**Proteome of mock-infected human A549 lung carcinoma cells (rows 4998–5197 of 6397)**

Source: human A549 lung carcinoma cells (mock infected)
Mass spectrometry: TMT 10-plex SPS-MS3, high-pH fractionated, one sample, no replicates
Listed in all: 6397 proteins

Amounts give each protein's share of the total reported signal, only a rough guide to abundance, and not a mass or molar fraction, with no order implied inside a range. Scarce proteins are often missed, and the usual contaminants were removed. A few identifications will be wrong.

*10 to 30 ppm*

| symbol | protein |
| --- | --- |
| ABTB2 | Ankyrin repeat and BTB/POZ domain-containing protein 2 |
| ACAD8 | Isobutyryl-CoA dehydrogenase, mitochondrial |
| ADGRG1 | Adhesion G-protein coupled receptor G1 |
| AEBP2 | Zinc finger protein AEBP2 |
| AGAP3 | Arf-GAP with GTPase, ANK repeat and PH domain-containing protein 3 |
| AGTRAP | Type-1 angiotensin II receptor-associated protein |
| ALG3 | Dol-P-Man:Man(5)GlcNAc(2)-PP-Dol alpha-1,3-mannosyltransferase |
| AMDHD1 | Probable imidazolonepropionase |
| ARHGAP28 | Rho GTPase-activating protein 28 |
| ARHGEF40 | Rho guanine nucleotide exchange factor 40 |
| ARNT | Aryl hydrocarbon receptor nuclear translocator |
| ASB9 | Ankyrin repeat and SOCS box protein 9 |
| ASF1B | Histone chaperone ASF1B |
| ATAD2B | ATPase family AAA domain-containing protein 2B |
| B3GLCT | Beta-1,3-glucosyltransferase |
| B4GAT1 | Beta-1,4-glucuronyltransferase 1 |
| BDH2 | Dehydrogenase/reductase SDR family member 6 |
| BICRA | BRD4-interacting chromatin-remodeling complex-associated protein |
| BIN3 | Bridging integrator 3 |
| BLTP3A | Bridge-like lipid transfer protein family member 3A |
| BORCS6 | BLOC-1-related complex subunit 6 |
| BPGM | Bisphosphoglycerate mutase |
| BRCA2 | Breast cancer type 2 susceptibility protein |
| C18orf21 | UPF0711 protein C18orf21 |
| C18orf32 | UPF0729 protein C18orf32 |
| C2CD3 | C2 domain-containing protein 3 |
| C2orf69 | Mitochondrial protein C2orf69 |
| C6orf120 | UPF0669 protein C6orf120 |
| CCDC174 | Coiled-coil domain-containing protein 174 |
| CDCA5 | Sororin |
| CDK11A | Cyclin-dependent kinase 11A |
| CEP250 | Centrosome-associated protein CEP250 |
| CEPT1 | Choline/ethanolaminephosphotransferase 1 |
| CGAS | Cyclic GMP-AMP synthase |
| CKS2 | Cyclin-dependent kinases regulatory subunit 2 |
| CMC4 | Cx9C motif-containing protein 4 |
| CNOT4 | CCR4-NOT transcription complex subunit 4 |
| COL1A2 | Collagen alpha-2(I) chain |
| COMMD8 | COMM domain-containing protein 8 |
| CPEB3 | Cytoplasmic polyadenylation element-binding protein 3 |
| CRABP2 | Cellular retinoic acid-binding protein 2 |
| CTDNEP1 | CTD nuclear envelope phosphatase 1 |
| CTIF | CBP80/20-dependent translation initiation factor |
| CYB5B | Cytochrome b5 type B |
| DCAKD | Dephospho-CoA kinase domain-containing protein |
| DCUN1D3 | DCN1-like protein 3 |
| DERPC | Decreased expression in renal and prostate cancer protein |
| DGCR8 | Microprocessor complex subunit DGCR8 |
| DHX33 | ATP-dependent RNA helicase DHX33 |
| DPAGT1 | UDP-N-acetylglucosamine--dolichyl-phosphate N-acetylglucosaminephosphotransferase |
| DPM3 | Dolichol-phosphate mannosyltransferase subunit 3 |
| DUS1L | tRNA-dihydrouridine(16/17) synthase [NAD(P)(+)]-like |
| DUSP23 | Dual specificity protein phosphatase 23 |
| DYRK1A | Dual specificity tyrosine-phosphorylation-regulated kinase 1A |
| EAPP | E2F-associated phosphoprotein |
| EBLN2 | Endogenous Bornavirus-like nucleoprotein 2 |
| EXO1 | Exonuclease 1 |
| FAM20B | Glycosaminoglycan xylosylkinase |
| FAM76B | Protein FAM76B |
| FANCL | E3 ubiquitin-protein ligase FANCL |
| FASTKD1 | FAST kinase domain-containing protein 1, mitochondrial |
| FBLN1 | Fibulin-1 |
| FIG4 | Polyphosphoinositide phosphatase |
| FIGNL1 | Fidgetin-like protein 1 |
| FUT8 | Alpha-(1,6)-fucosyltransferase |
| GMNN | Geminin |
| GON4L | GON-4-like protein |
| GPRIN1 | G protein-regulated inducer of neurite outgrowth 1 |
| GTF2A1 | Transcription initiation factor IIA subunit 1 |
| GUF1 | Translation factor GUF1, mitochondrial |
| HDAC3 | Histone deacetylase 3 |
| HERC5 | E3 ISG15--protein ligase HERC5 |
| HMG20A | High mobility group protein 20A |
| HMGXB4 | HMG domain-containing protein 4 |
| HSDL1 | Inactive hydroxysteroid dehydrogenase-like protein 1 |
| INO80 | Chromatin-remodeling ATPase INO80 |
| ISG20L2 | Interferon-stimulated 20 kDa exonuclease-like 2 |
| ISOC2 | Isochorismatase domain-containing protein 2 |
| KCTD18 | BTB/POZ domain-containing protein KCTD18 |
| KCTD3 | BTB/POZ domain-containing protein KCTD3 |
| KIAA1191 | Putative monooxygenase p33MONOX |
| KLF16 | Krueppel-like factor 16 |
| KLHL5 | Kelch-like protein 5 |
| KRT19 | Keratin, type I cytoskeletal 19 |
| LIMA1 | LIM domain and actin-binding protein 1 |
| LRP10 | Low-density lipoprotein receptor-related protein 10 |
| LRRK2 | Leucine-rich repeat serine/threonine-protein kinase 2 |
| MARCHF5 | E3 ubiquitin-protein ligase MARCHF5 |
| MBD1 | Methyl-CpG-binding domain protein 1 |
| MED13 | Mediator of RNA polymerase II transcription subunit 13 |
| MFGE8 | Lactadherin |
| MFSD5 | Molybdate-anion transporter |
| MKRN1 | E3 ubiquitin-protein ligase makorin-1 |
| MON1B | Vacuolar fusion protein MON1 homolog B |
| MRGBP | MRG/MORF4L-binding protein |
| MTARC2 | Mitochondrial amidoxime reducing component 2 |
| NAA38 | N-alpha-acetyltransferase 38, NatC auxiliary subunit |
| NAGLU | Alpha-N-acetylglucosaminidase |
| NAT14 | Probable N-acetyltransferase 14 |
| NCKIPSD | NCK-interacting protein with SH3 domain |
| NFYA | Nuclear transcription factor Y subunit alpha |
| NOVA1 | RNA-binding protein Nova-1 |
| NSMCE2 | E3 SUMO-protein ligase NSE2 |
| NSUN6 | tRNA (cytosine(72)-C(5))-methyltransferase NSUN6 |
| OSBPL2 | Oxysterol-binding protein-related protein 2 |
| OSBPL5 | Oxysterol-binding protein-related protein 5 |
| PALD1 | Paladin |
| PAN2 | PAN2-PAN3 deadenylation complex catalytic subunit PAN2 |
| PAPOLG | Poly(A) polymerase gamma |
| PARS2 | Probable proline--tRNA ligase, mitochondrial |
| PCBD2 | Pterin-4-alpha-carbinolamine dehydratase 2 |
| PCED1B | PC-esterase domain-containing protein 1B |
| PET100 | Protein PET100 homolog, mitochondrial |
| PEX3 | Peroxisomal biogenesis factor 3 |
| PEX6 | Peroxisomal ATPase PEX6 |
| PHC2 | Polyhomeotic-like protein 2 |
| PHF21A | PHD finger protein 21A |
| PIEZO1 | Piezo-type mechanosensitive ion channel component 1 |
| PITHD1 | PITH domain-containing protein 1 |
| PLAU | Urokinase-type plasminogen activator |
| PLPP6 | Polyisoprenoid diphosphate/phosphate phosphohydrolase PLPP6 |
| PLXND1 | Plexin-D1 |
| PMF1 | Polyamine-modulated factor 1 |
| PNPLA2 | Patatin-like phospholipase domain-containing protein 2 |
| POLB | DNA polymerase beta |
| POLR2K | DNA-directed RNA polymerases I, II, and III subunit RPABC4 |
| POP5 | Ribonuclease P/MRP protein subunit POP5 |
| PPP1R18 | Phostensin |
| PRELID3B | PRELI domain containing protein 3B |
| PRKAG2 | 5'-AMP-activated protein kinase subunit gamma-2 |
| PRKCE | Protein kinase C epsilon type |
| PRMT7 | Protein arginine N-methyltransferase 7 |
| PTBP2 | Polypyrimidine tract-binding protein 2 |
| PTPN13 | Tyrosine-protein phosphatase non-receptor type 13 |
| PTRH1 | Peptidyl-tRNA hydrolase |
| PUS3 | tRNA pseudouridine(38/39) synthase |
| PUS7L | Pseudouridylate synthase PUS7L |
| QPCTL | Glutaminyl-peptide cyclotransferase-like protein |
| RABAC1 | Prenylated Rab acceptor protein 1 |
| RABL2B | Rab-like protein 2B |
| RAD51C | DNA repair protein RAD51 homolog 3 |
| RGS3 | Regulator of G-protein signaling 3 |
| RIPOR1 | Rho family-interacting cell polarization regulator 1 |
| RNF149 | E3 ubiquitin-protein ligase RNF149 |
| RNF170 | E3 ubiquitin-protein ligase RNF170 |
| RSBN1 | Lysine-specific demethylase 9 |
| SCAI | Protein SCAI |
| SCAMP2 | Secretory carrier-associated membrane protein 2 |
| SCAMP4 | Secretory carrier-associated membrane protein 4 |
| SEPTIN5 | Septin-5 |
| SERGEF | Secretion-regulating guanine nucleotide exchange factor |
| SFT2D2 | Vesicle transport protein SFT2B |
| SLC25A46 | Mitochondrial outer membrane protein SLC25A46 |
| SLC26A6 | Solute carrier family 26 member 6 |
| SLC46A1 | Proton-coupled folate transporter |
| SLC7A6 | Y+L amino acid transporter 2 |
| SLC7A6OS | Probable RNA polymerase II nuclear localization protein SLC7A6OS |
| SMPDL3B | Acid sphingomyelinase-like phosphodiesterase 3b |
| SMYD2 | N-lysine methyltransferase SMYD2 |
| SNRPD1 | Small nuclear ribonucleoprotein Sm D1 |
| SNRPF | Small nuclear ribonucleoprotein F |
| SNX11 | Sorting nexin-11 |
| SREBF1 | Sterol regulatory element-binding protein 1 |
| STX6 | Syntaxin-6 |
| SUPT7L | STAGA complex 65 subunit gamma |
| SYNPO2 | Synaptopodin-2 |
| SZRD1 | SUZ RNA-binding domain-containing |
| TBC1D17 | TBC1 domain family member 17 |
| TBC1D2B | TBC1 domain family member 2B |
| TEX2 | Testis-expressed protein 2 |
| TFE3 | Transcription factor E3 |
| TFPI | Tissue factor pathway inhibitor |
| TIMM10B | Mitochondrial import inner membrane translocase subunit Tim10 B |
| TINF2 | TERF1-interacting nuclear factor 2 |
| TJAP1 | Tight junction-associated protein 1 |
| TMBIM6 | Bax inhibitor 1 |
| TMEM11 | Transmembrane protein 11, mitochondrial |
| TMEM9B | Transmembrane protein 9B |
| TPP1 | Tripeptidyl-peptidase 1 |
| TRIM27 | Zinc finger protein RFP |
| TRMT13 | tRNA:m(4)X modification enzyme TRM13 homolog |
| TRPM4 | Transient receptor potential cation channel subfamily M member 4 |
| TSPAN3 | Tetraspanin-3 |
| TSPYL1 | Testis-specific Y-encoded-like protein 1 |
| TSR2 | Pre-rRNA-processing protein TSR2 homolog |
| TTC7A | Tetratricopeptide repeat protein 7A |
| TYW5 | tRNA wybutosine-synthesizing protein 5 |
| UBE2A | Ubiquitin-conjugating enzyme E2 A |
| UNC119 | Protein unc-119 homolog A |
| USP42 | Ubiquitin carboxyl-terminal hydrolase 42 |
| VLDLR | Very low-density lipoprotein receptor |
| VPS13D | Intermembrane lipid transfer protein VPS13D |
| WARS2 | Tryptophan--tRNA ligase, mitochondrial |
| WASF1 | Actin-binding protein WASF1 |
| ZFYVE19 | Abscission/NoCut checkpoint regulator |
| ZNF141 | Zinc finger protein 141 |
| ZNF451 | E3 SUMO-protein ligase ZNF451 |
| ZNF618 | Zinc finger protein 618 |
| ZNF669 | Zinc finger protein 669 |
| ZNHIT3 | Zinc finger HIT domain-containing protein 3 |